Title: Proteome of mock-transfected human HEK293 (FreeStyle 293-F) suspension cells [1-302 of 4845]

FreeStyle 293-F cells are a suspension-adapted line derived from HEK293, the human embryonic kidney line widely used to manufacture viral vectors. These cells were grown in chemically defined, serum-free medium and received only fresh medium in place of a transfection mix. They were harvested 72 hours later as the untransfected reference for AAV vector production, and whole-cell lysates were analysed.

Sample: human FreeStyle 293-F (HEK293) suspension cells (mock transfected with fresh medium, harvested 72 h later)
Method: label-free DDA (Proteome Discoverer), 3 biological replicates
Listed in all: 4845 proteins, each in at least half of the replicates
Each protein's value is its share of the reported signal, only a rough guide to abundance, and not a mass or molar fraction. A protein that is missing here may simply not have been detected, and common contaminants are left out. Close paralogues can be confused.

1. HSP90AB1 – Heat shock protein HSP 90-beta [P08238] | 19000 ppm
2. EEF1A1 – Elongation factor 1-alpha 1 [P68104] | 15000 ppm
3. ENO1 – Alpha-enolase [P06733] | 13000 ppm
4. GAPDH – Glyceraldehyde-3-phosphate dehydrogenase [P04406] | 12000 ppm
5. TUBB2B – Tubulin beta-2B chain [Q9BVA1] | 12000 ppm
6. TUBA1A – Tubulin alpha-1A chain [Q71U36] | 11000 ppm
7. HSPD1 – 60 kDa heat shock protein, mitochondrial [P10809] | 10000 ppm
8. FASN – Fatty acid synthase [P49327] | 9000 ppm
9. LDHB – L-lactate dehydrogenase B chain [P07195] | 8300 ppm
10. EEF2 – Elongation factor 2 [P13639] | 7200 ppm
11. HSP90AA1 – Heat shock protein HSP 90-alpha [P07900] | 6400 ppm
12. ALDOA – Fructose-bisphosphate aldolase A [P04075] | 6100 ppm
13. PPIA – Peptidyl-prolyl cis-trans isomerase A [P62937] | 5800 ppm
14. HNRNPA1 – Helix-destabilizing protein [F8W6I7] | 5600 ppm
15. NME1-NME2 – Nucleoside diphosphate kinase [Q32Q12] | 4900 ppm
16. LDHA – L-lactate dehydrogenase A chain [P00338] | 4900 ppm
17. PRDX1 – Peroxiredoxin-1 [Q06830] | 4700 ppm
18. PKM – Pyruvate kinase PKM [P14618] | 4400 ppm
19. H1-4 – Histone H1.4 [P10412] | 4200 ppm
20. NCL – Nucleolin [P19338] | 4200 ppm
21. CKB – Creatine kinase B-type [P12277] | 4200 ppm
22. HSP90B1 – Endoplasmin [P14625] | 4100 ppm
23. UBA1 – Ubiquitin-like modifier-activating enzyme 1 [P22314] | 3900 ppm
24. YWHAE – 14-3-3 protein epsilon [P62258] | 3900 ppm
25. DYNC1H1 – Cytoplasmic dynein 1 heavy chain 1 [Q14204] | 3800 ppm
26. PRKDC – DNA-dependent protein kinase catalytic subunit [P78527] | 3600 ppm
27. NPM1 – Nucleophosmin [P06748] | 3600 ppm
28. CLTC – Clathrin heavy chain [A0A087WVQ6] | 3400 ppm
29. CCT8 – T-complex protein 1 subunit theta [P50990] | 3400 ppm
30. PARP1 – Poly [ADP-ribose] polymerase 1 [P09874] | 3300 ppm
31. ACLY – ATP-citrate synthase [P53396] | 3300 ppm
32. CCT3 – T-complex protein 1 subunit gamma [P49368] | 3200 ppm
33. RAN – GTP-binding nuclear protein Ran [P62826] | 3100 ppm
34. SLC25A5 – ADP/ATP translocase 2 [P05141] | 3100 ppm
35. CCT2 – T-complex protein 1 subunit beta [P78371] | 3100 ppm
36. TPI1 – Triosephosphate isomerase [P60174] | 3000 ppm
37. MDH2 – Malate dehydrogenase, mitochondrial [P40926] | 3000 ppm
38. HSPA8 – Heat shock cognate 71 kDa protein [P11142] | 2900 ppm
39. HSPA5 – Endoplasmic reticulum chaperone BiP [P11021] | 2900 ppm
40. HNRNPU – Heterogeneous nuclear ribonucleoprotein U [Q00839] | 2900 ppm
41. HNRNPA2B1 – Heterogeneous nuclear ribonucleoproteins A2/B1 [P22626] | 2800 ppm
42. MYH9 – Myosin-9 [P35579] | 2700 ppm
43. EIF4A1 – Eukaryotic initiation factor 4A-I [P60842] | 2700 ppm
44. TCP1 – T-complex protein 1 subunit alpha [P17987] | 2700 ppm
45. CCT5 – T-complex protein 1 subunit epsilon [P48643] | 2600 ppm
46. ATP5F1A – ATP synthase F(1) complex subunit alpha, mitochondrial [P25705] | 2600 ppm
47. ATP5F1B – ATP synthase F(1) complex subunit beta, mitochondrial [P06576] | 2600 ppm
48. HNRNPK – Heterogeneous nuclear ribonucleoprotein K [P61978] | 2600 ppm
49. PFN1 – Profilin-1 [P07737] | 2600 ppm
50. PGK1 – Phosphoglycerate kinase 1 [P00558] | 2600 ppm
51. UCHL1 – Ubiquitin carboxyl-terminal hydrolase isozyme L1 [P09936] | 2600 ppm
52. CCT4 – T-complex protein 1 subunit delta [P50991] | 2600 ppm
53. RPS2 – Small ribosomal subunit protein uS5 [P15880] | 2500 ppm
54. CCT6A – T-complex protein 1 subunit zeta [P40227] | 2500 ppm
55. TKT – Transketolase [P29401] | 2400 ppm
56. PLS3 – Plastin-3 [P13797] | 2400 ppm
57. YWHAZ – 14-3-3 protein zeta/delta [P63104] | 2400 ppm
58. PDIA4 – Protein disulfide-isomerase A4 [P13667] | 2400 ppm
59. CCT7 – T-complex protein 1 subunit eta [Q99832] | 2400 ppm
60. RPS3 – Small ribosomal subunit protein uS3 [P23396] | 2300 ppm
61. RPS3A – Small ribosomal subunit protein eS1 [P61247] | 2200 ppm
62. EEF1G – Elongation factor 1-gamma [P26641] | 2200 ppm
63. STIP1 – Stress-induced-phosphoprotein 1 [P31948] | 2200 ppm
64. KPNB1 – Importin subunit beta-1 [Q14974] | 2200 ppm
65. PHB2 – Prohibitin-2 [Q99623] | 2200 ppm
66. HNRNPM – Heterogeneous nuclear ribonucleoprotein M [P52272] | 2100 ppm
67. HSPA9 – Stress-70 protein, mitochondrial [P38646] | 2100 ppm
68. GSTP1 – Glutathione S-transferase P [P09211] | 2100 ppm
69. HSPA4 – Heat shock 70 kDa protein 4 [P34932] | 2100 ppm
70. NONO – Non-POU domain-containing octamer-binding protein [Q15233] | 2100 ppm
71. RPL4 – Large ribosomal subunit protein uL4 [P36578] | 2100 ppm
72. RPL7A – Large ribosomal subunit protein eL8 [P62424] | 2000 ppm
73. PDIA3 – Protein disulfide-isomerase A3 [P30101] | 2000 ppm
74. RPL6 – Large ribosomal subunit protein eL6 [Q02878] | 2000 ppm
75. GLO1 – Lactoylglutathione lyase [Q04760] | 2000 ppm
76. XRCC5 – X-ray repair cross-complementing protein 5 [P13010] | 2000 ppm
77. RPLP0 – Large ribosomal subunit protein uL10 [P05388] | 2000 ppm
78. HNRNPD – Heterogeneous nuclear ribonucleoprotein D0 [Q14103] | 1900 ppm
79. PAICS – Bifunctional phosphoribosylaminoimidazole carboxylase/phosphoribosylaminoimidazole succinocarboxamide synthetase [P22234] | 1900 ppm
80. PHB1 – Prohibitin 1 [P35232] | 1900 ppm
81. LRPPRC – Leucine-rich PPR motif-containing protein, mitochondrial [P42704] | 1900 ppm
82. RPL7 – Large ribosomal subunit protein uL30 [P18124] | 1900 ppm
83. CALR – Calreticulin [P27797] | 1900 ppm
84. RACK1 – Small ribosomal subunit protein RACK1 [P63244] | 1900 ppm
85. TRIM28 – Transcription intermediary factor 1-beta [Q13263] | 1900 ppm
86. RPS4X – Small ribosomal subunit protein eS4, X isoform [P62701] | 1900 ppm
87. AHCY – Adenosylhomocysteinase [P23526] | 1800 ppm
88. GANAB – Neutral alpha-glucosidase AB [Q14697] | 1800 ppm
89. RPS8 – Small ribosomal subunit protein eS8 [P62241] | 1800 ppm
90. FKBP4 – Peptidyl-prolyl cis-trans isomerase FKBP4 [Q02790] | 1800 ppm
91. AMOT – Angiomotin [Q4VCS5] | 1800 ppm
92. DDX17 – Probable ATP-dependent RNA helicase DDX17 [Q92841] | 1800 ppm
93. PGAM1 – Phosphoglycerate mutase 1 [P18669] | 1700 ppm
94. EPRS1 – Bifunctional glutamate/proline--tRNA ligase [P07814] | 1700 ppm
95. PARK7 – Parkinson disease protein 7 [Q99497] | 1700 ppm
96. HSD17B4 – Peroxisomal multifunctional enzyme type 2 [P51659] | 1700 ppm
97. PRDX6 – Peroxiredoxin-6 [P30041] | 1700 ppm
98. P4HB – Protein disulfide-isomerase [P07237] | 1700 ppm
99. MTHFD1 – C-1-tetrahydrofolate synthase, cytoplasmic [P11586] | 1700 ppm
100. RPS18 – Small ribosomal subunit protein uS13 [P62269] | 1700 ppm
101. HMGCS1 – Hydroxymethylglutaryl-CoA synthase, cytoplasmic [Q01581] | 1700 ppm
102. PTBP1 – Polypyrimidine tract-binding protein 1 [P26599] | 1700 ppm
103. RPSA – Small ribosomal subunit protein uS2 [P08865] | 1600 ppm
104. VDAC1 – Non-selective voltage-gated ion channel VDAC1 [P21796] | 1600 ppm
105. GART – Trifunctional purine biosynthetic protein adenosine-3 [P22102] | 1600 ppm
106. RPS9 – Small ribosomal subunit protein uS4 [P46781] | 1600 ppm
107. SFPQ – Splicing factor, proline- and glutamine-rich [P23246] | 1600 ppm
108. CALM3 – Calmodulin-3 [P0DP25] | 1600 ppm
109. XRCC6 – X-ray repair cross-complementing protein 6 [P12956] | 1600 ppm
110. EIF3A – Eukaryotic translation initiation factor 3 subunit A [Q14152] | 1600 ppm
111. RPL18 – 60S ribosomal protein L18 [J3QQ67] | 1600 ppm
112. FLNA – Filamin-A [Q60FE5] | 1600 ppm
113. KHSRP – Far upstream element-binding protein 2 [Q92945] | 1500 ppm
114. RPS11 – Small ribosomal subunit protein uS17 [P62280] | 1500 ppm
115. PGD – 6-phosphogluconate dehydrogenase, decarboxylating [P52209] | 1500 ppm
116. GPI – Glucose-6-phosphate isomerase [P06744] | 1500 ppm
117. EIF4G1 – Eukaryotic translation initiation factor 4 gamma 1 [Q04637] | 1500 ppm
118. TAGLN2 – Transgelin-2 [P37802] | 1400 ppm
119. DDX39B – Spliceosome RNA helicase DDX39B [Q13838] | 1400 ppm
120. RPLP2 – Large ribosomal subunit protein P2 [P05387] | 1400 ppm
121. CAND1 – Cullin-associated NEDD8-dissociated protein 1 [Q86VP6] | 1400 ppm
122. CFL1 – Cofilin-1 [P23528] | 1400 ppm
123. VCP – Transitional endoplasmic reticulum ATPase [P55072] | 1400 ppm
124. HSPE1 – 10 kDa heat shock protein, mitochondrial [P61604] | 1400 ppm
125. ST13 – Hsc70-interacting protein [P50502] | 1400 ppm
126. TUFM – Elongation factor Tu, mitochondrial [P49411] | 1300 ppm
127. EIF5A – Eukaryotic translation initiation factor 5A-1 [P63241] | 1300 ppm
128. CSE1L – Exportin-2 [P55060] | 1300 ppm
129. DHX9 – ATP-dependent RNA helicase A [Q08211] | 1300 ppm
130. NASP – Nuclear autoantigenic sperm protein [P49321] | 1300 ppm
131. HNRNPH1 – Heterogeneous nuclear ribonucleoprotein H [P31943] | 1300 ppm
132. PPP2R1A – Serine/threonine-protein phosphatase 2A 65 kDa regulatory subunit A alpha isoform [P30153] | 1300 ppm
133. SSB – Lupus La protein [P05455] | 1300 ppm
134. RPL5 – 60S ribosomal protein L5 [A0A2R8Y6J3] | 1300 ppm
135. RPS16 – Small ribosomal subunit protein uS9 [P62249] | 1300 ppm
136. PHGDH – D-3-phosphoglycerate dehydrogenase [O43175] | 1200 ppm
137. DDX3X – ATP-dependent RNA helicase DDX3X [O00571] | 1200 ppm
138. RUVBL2 – RuvB-like 2 [Q9Y230] | 1200 ppm
139. GDI2 – Rab GDP dissociation inhibitor beta [P50395] | 1200 ppm
140. RPL3 – Large ribosomal subunit protein uL3 [P39023] | 1200 ppm
141. PABPC1 – Polyadenylate-binding protein 1 [P11940] | 1200 ppm
142. SAE1 – SUMO-activating enzyme subunit 1 [Q9UBE0] | 1200 ppm
143. RPL8 – Large ribosomal subunit protein uL2 [P62917] | 1200 ppm
144. ILF3 – Interleukin enhancer-binding factor 3 [Q12906] | 1200 ppm
145. IRS4 – Insulin receptor substrate 4 [O14654] | 1200 ppm
146. TBCA – Tubulin-specific chaperone A [O75347] | 1200 ppm
147. RPL13A – Large ribosomal subunit protein uL13 [P40429] | 1200 ppm
148. PRPF8 – Pre-mRNA-processing-splicing factor 8 [Q6P2Q9] | 1200 ppm
149. RHOA – Transforming protein RhoA [P61586] | 1200 ppm
150. PA2G4 – Proliferation-associated protein 2G4 [Q9UQ80] | 1200 ppm
151. IGF2BP1 – Insulin-like growth factor 2 mRNA-binding protein 1 [Q9NZI8] | 1200 ppm
152. MSN – Moesin [P26038] | 1200 ppm
153. PDIA6 – Protein disulfide-isomerase A6 [Q15084] | 1200 ppm
154. YWHAQ – 14-3-3 protein theta [P27348] | 1200 ppm
155. RUVBL1 – RuvB-like 1 [Q9Y265] | 1100 ppm
156. RPL15 – Large ribosomal subunit protein eL15 [P61313] | 1100 ppm
157. RPL10 – Large ribosomal subunit protein uL16 [P27635] | 1100 ppm
158. PCBP1 – Poly(rC)-binding protein 1 [Q15365] | 1100 ppm
159. PCNA – Proliferating cell nuclear antigen [P12004] | 1100 ppm
160. MDH1 – Malate dehydrogenase, cytoplasmic [P40925] | 1100 ppm
161. RPL13 – Large ribosomal subunit protein eL13 [P26373] | 1100 ppm
162. RANBP1 – Ran-specific GTPase-activating protein [P43487] | 1100 ppm
163. PSMA3 – Proteasome subunit alpha type-3 [P25788] | 1100 ppm
164. GOT2 – Aspartate aminotransferase, mitochondrial [P00505] | 1100 ppm
165. NPEPPS – Aminopeptidase [E9PLK3] | 1100 ppm
166. RPS13 – Small ribosomal subunit protein uS15 [P62277] | 1100 ppm
167. CTPS1 – CTP synthase 1 [P17812] | 1100 ppm
168. GBF1 – Golgi-specific brefeldin A-resistance guanine nucleotide exchange factor 1 [Q92538] | 1100 ppm
169. YARS1 – Tyrosine--tRNA ligase, cytoplasmic [P54577] | 1000 ppm
170. SERBP1 – SERPINE1 mRNA-binding protein 1 [Q8NC51] | 1000 ppm
171. ATIC – Bifunctional purine biosynthesis protein ATIC [P31939] | 1000 ppm
172. IARS1 – Isoleucine--tRNA ligase, cytoplasmic [P41252] | 1000 ppm
173. MYH10 – Myosin-10 [P35580] | 1000 ppm
174. RPS5 – 40S ribosomal protein S5 [M0R0F0] | 1000 ppm
175. ANXA6 – Annexin A6 [P08133] | 1000 ppm
176. RPS12 – Small ribosomal subunit protein eS12 [P25398] | 1000 ppm
177. HNRNPL – Heterogeneous nuclear ribonucleoprotein L [P14866] | 1000 ppm
178. ANXA5 – Annexin A5 [P08758] | 1000 ppm
179. MATR3 – Matrin-3 [A8MXP9] | 1000 ppm
180. RPN1 – Dolichyl-diphosphooligosaccharide--protein glycosyltransferase subunit 1 [P04843] | 1000 ppm
181. LMNB1 – Lamin-B1 [P20700] | 980 ppm
182. CNBP – CCHC-type zinc finger nucleic acid binding protein [P62633] | 980 ppm
183. TARS1 – Threonine--tRNA ligase 1, cytoplasmic [P26639] | 980 ppm
184. LARS1 – Leucyl-tRNA synthetase [A0A6I8PIV1] | 980 ppm
185. TRAP1 – Heat shock protein 75 kDa, mitochondrial [Q12931] | 980 ppm
186. RPS7 – Small ribosomal subunit protein eS7 [P62081] | 970 ppm
187. CS – Citrate synthase, mitochondrial [O75390] | 970 ppm
188. PDCD6IP – Programmed cell death 6-interacting protein [Q8WUM4] | 970 ppm
189. DDB1 – DNA damage-binding protein 1 [Q16531] | 970 ppm
190. CAP1 – Adenylyl cyclase-associated protein 1 [Q01518] | 960 ppm
191. RPS15A – Small ribosomal subunit protein uS8 [P62244] | 960 ppm
192. RPS27A – Ubiquitin-ribosomal protein eS31 fusion protein [P62979] | 960 ppm
193. RPL23A – 60S ribosomal protein L23a [K7EJV9] | 950 ppm
194. HMGB1 – High mobility group protein B1 [P09429] | 940 ppm
195. SET – Protein SET [Q01105] | 940 ppm
196. PRDX2 – Peroxiredoxin-2 [P32119] | 930 ppm
197. GCN1 – Stalled ribosome sensor GCN1 [Q92616] | 930 ppm
198. SYNCRIP – Heterogeneous nuclear ribonucleoprotein Q [O60506] | 930 ppm
199. YWHAB – 14-3-3 protein beta/alpha [P31946] | 930 ppm
200. CANX – Calnexin [P27824] | 920 ppm
201. PYGL – Glycogen phosphorylase, liver form [P06737] | 920 ppm
202. VDAC2 – Outer mitochondrial membrane protein porin 2 [A0A0A0MR02] | 920 ppm
203. SF3B3 – Splicing factor 3B subunit 3 [Q15393] | 920 ppm
204. DDX21 – Nucleolar RNA helicase 2 [Q9NR30] | 920 ppm
205. RPL10A – Large ribosomal subunit protein uL1 [P62906] | 910 ppm
206. RPS14 – 40S ribosomal protein S14 [A0A2R8Y811] | 910 ppm
207. RPS6 – Small ribosomal subunit protein eS6 [P62753] | 910 ppm
208. RAB1B – Ras-related protein Rab-1B [Q9H0U4] | 910 ppm
209. SNRNP200 – U5 small nuclear ribonucleoprotein 200 kDa helicase [O75643] | 910 ppm
210. PSMD1 – 26S proteasome non-ATPase regulatory subunit 1 [Q99460] | 910 ppm
211. ARHGDIA – Rho GDP-dissociation inhibitor 1 [P52565] | 910 ppm
212. CAD – Multifunctional protein CAD [P27708] | 900 ppm
213. HSPA4L – Heat shock 70 kDa protein 4L [O95757] | 900 ppm
214. SHMT2 – Serine hydroxymethyltransferase, mitochondrial [P34897] | 900 ppm
215. FLNB – Filamin-B [O75369] | 900 ppm
216. DARS1 – Aspartate--tRNA ligase, cytoplasmic [P14868] | 900 ppm
217. UBA2 – SUMO-activating enzyme subunit 2 [Q9UBT2] | 900 ppm
218. RPL17 – 60S ribosomal protein L17 [J3KRX5] | 890 ppm
219. HNRNPA3 – Heterogeneous nuclear ribonucleoprotein A3 [P51991] | 890 ppm
220. ATP1A1 – Sodium/potassium-transporting ATPase subunit alpha-1 [P05023] | 890 ppm
221. SF3B1 – Splicing factor 3B subunit 1 [O75533] | 880 ppm
222. RPL18A – Large ribosomal subunit protein eL20 [Q02543] | 880 ppm
223. PPA1 – Inorganic pyrophosphatase [Q15181] | 870 ppm
224. PSMD2 – 26S proteasome non-ATPase regulatory subunit 2 [Q13200] | 870 ppm
225. ATP2A2 – Sarcoplasmic/endoplasmic reticulum calcium ATPase 2 [P16615] | 860 ppm
226. DDX5 – DEAD box protein 5 [J3KTA4] | 860 ppm
227. RAB10 – Ras-related protein Rab-10 [P61026] | 850 ppm
228. PPIB – Peptidyl-prolyl cis-trans isomerase B [P23284] | 850 ppm
229. RPL14 – Large ribosomal subunit protein eL14 [P50914] | 840 ppm
230. RPL27 – Large ribosomal subunit protein eL27 [P61353] | 840 ppm
231. ARF1 – ADP-ribosylation factor 1 [P84077] | 830 ppm
232. ACTC1 – Actin, alpha cardiac muscle 1 [P68032] | 820 ppm
233. KIF5B – Kinesin-1 heavy chain [P33176] | 820 ppm
234. YWHAG – 14-3-3 protein gamma [P61981] | 810 ppm
235. RPL12 – Large ribosomal subunit protein uL11 [P30050] | 810 ppm
236. RBBP7 – Histone-binding protein RBBP7 [Q16576] | 800 ppm
237. SND1 – Staphylococcal nuclease domain-containing protein 1 [Q7KZF4] | 800 ppm
238. STMN1 – Stathmin [P16949] | 800 ppm
239. DHX15 – ATP-dependent RNA helicase DHX15 [O43143] | 790 ppm
240. SLC25A3 – Solute carrier family 25 member 3 [Q00325] | 790 ppm
241. H2AC20 – Histone H2A type 2-C [Q16777] | 790 ppm
242. IMMT – MICOS complex subunit MIC60 [Q16891] | 790 ppm
243. EFTUD2 – 116 kDa U5 small nuclear ribonucleoprotein component [Q15029] | 780 ppm
244. C1QBP – Complement component 1 Q subcomponent-binding protein, mitochondrial [Q07021] | 780 ppm
245. NUDC – Nuclear migration protein nudC [Q9Y266] | 780 ppm
246. SRRM2 – Serine/arginine repetitive matrix protein 2 [Q9UQ35] | 770 ppm
247. PCBP2 – Poly(rC)-binding protein 2 [Q15366] | 760 ppm
248. RPS19 – Small ribosomal subunit protein eS19 [P39019] | 760 ppm
249. TPM3 – Tropomyosin alpha-3 chain [A0A087WWU8] | 750 ppm
250. VIM – Vimentin [P08670] | 750 ppm
251. EIF3B – Eukaryotic translation initiation factor 3 subunit B [P55884] | 750 ppm
252. PRPS1 – Ribose-phosphate pyrophosphokinase 1 [P60891] | 750 ppm
253. MCM5 – DNA replication licensing factor MCM5 [P33992] | 750 ppm
254. SFXN1 – Sideroflexin-1 [Q9H9B4] | 750 ppm
255. G3BP1 – Ras GTPase-activating protein-binding protein 1 [Q13283] | 750 ppm
256. CLIC1 – Chloride intracellular channel protein 1 [O00299] | 740 ppm
257. RPL19 – Large ribosomal subunit protein eL19 [P84098] | 740 ppm
258. RANBP2 – E3 SUMO-protein ligase RanBP2 [P49792] | 740 ppm
259. CKAP4 – Cytoskeleton-associated protein 4 [Q07065] | 740 ppm
260. XPO1 – Exportin-1 [O14980] | 730 ppm
261. GSTO1 – Glutathione S-transferase omega-1 [P78417] | 730 ppm
262. RPS20 – Small ribosomal subunit protein uS10 [P60866] | 730 ppm
263. UBAP2L – Ubiquitin-associated protein 2-like [Q14157] | 730 ppm
264. YBX1 – Y-box-binding protein 1 [P67809] | 730 ppm
265. RPL28 – 60S ribosomal protein L28 [H0YKD8] | 730 ppm
266. IPO5 – Importin-5 [O00410] | 720 ppm
267. MCM3 – DNA replication licensing factor MCM3 [P25205] | 720 ppm
268. MCM2 – DNA replication licensing factor MCM2 [P49736] | 720 ppm
269. NAP1L1 – Nucleosome assembly protein 1-like 1 [P55209] | 720 ppm
270. ETFA – Electron transfer flavoprotein subunit alpha, mitochondrial [P13804] | 720 ppm
271. MCM6 – DNA replication licensing factor MCM6 [Q14566] | 720 ppm
272. TUBA4A – Tubulin alpha-4A chain [P68366] | 710 ppm
273. AK2 – Adenylate kinase 2, mitochondrial [P54819] | 710 ppm
274. UBE2M – NEDD8-conjugating enzyme Ubc12 [P61081] | 710 ppm
275. STRAP – Serine-threonine kinase receptor-associated protein [Q9Y3F4] | 710 ppm
276. RARS1 – Arginine--tRNA ligase, cytoplasmic [P54136] | 710 ppm
277. DDX46 – RNA helicase [A0A0C4DG89] | 710 ppm
278. PSMD13 – 26S proteasome non-ATPase regulatory subunit 13 [Q9UNM6] | 700 ppm
279. RPL26L1 – Ribosomal protein uL24-like [Q9UNX3] | 700 ppm
280. AARS1 – Alanine--tRNA ligase, cytoplasmic [P49588] | 700 ppm
281. SPTAN1 – Spectrin alpha chain, non-erythrocytic 1 [A0A0D9SF54] | 690 ppm
282. RPL11 – Large ribosomal subunit protein uL5 [P62913] | 690 ppm
283. ALDH18A1 – Delta-1-pyrroline-5-carboxylate synthase [P54886] | 690 ppm
284. TLN1 – Talin-1 [Q9Y490] | 690 ppm
285. CYB5R3 – NADH-cytochrome b5 reductase 3 [P00387] | 690 ppm
286. RCC2 – Protein RCC2 [Q9P258] | 690 ppm
287. LCP1 – Plastin-2 [P13796] | 690 ppm
288. SUPT16H – FACT complex subunit SPT16 [Q9Y5B9] | 690 ppm
289. PSMB1 – Proteasome subunit beta type-1 [P20618] | 690 ppm
290. ERH – Enhancer of rudimentary homolog [P84090] | 690 ppm
291. OAT – Ornithine aminotransferase, mitochondrial [P04181] | 680 ppm
292. MCM4 – DNA replication licensing factor MCM4 [P33991] | 680 ppm
293. PSMD3 – 26S proteasome non-ATPase regulatory subunit 3 [O43242] | 680 ppm
294. COPB2 – Coatomer subunit beta' [P35606] | 680 ppm
295. H2BC21 – Histone H2B type 2-E [Q16778] | 680 ppm
296. EEF1B2 – Elongation factor 1-beta [P24534] | 680 ppm
297. PRKCSH – Glucosidase 2 subunit beta [K7ELL7] | 680 ppm
298. GTF2I – General transcription factor II-I [P78347] | 680 ppm
299. ANP32A – Acidic leucine-rich nuclear phosphoprotein 32 family member A [P39687] | 680 ppm
300. HNRNPC – Heterogeneous nuclear ribonucleoproteins C1/C2 [B4DY08] | 670 ppm
301. IMPDH2 – Inosine-5'-monophosphate dehydrogenase 2 [P12268] | 670 ppm
302. RPL32 – 60S ribosomal protein L32 [D3YTB1] | 670 ppm

The most abundant proteins are chaperones (HSP90, HSPD1 and the CCT chaperonin subunits), glycolytic enzymes and translation elongation factors, as expected for fast-growing cultured cells. Lipogenic enzymes FASN and ACLY rank high, and so does brain-type creatine kinase CKB, which HEK293 cells are known to express.